# Mytilus galloprovincialis MGAL_10B060904, Uncharacterized protein [A0A8B6ECQ5]

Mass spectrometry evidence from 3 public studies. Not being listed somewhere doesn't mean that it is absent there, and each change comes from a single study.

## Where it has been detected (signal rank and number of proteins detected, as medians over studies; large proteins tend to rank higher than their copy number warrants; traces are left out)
oocytes: rank 340 of 2700 (1 study)
gill: rank 530 of 3600 (1 study)
hemocytes: rank 350 of 1100 (1 study)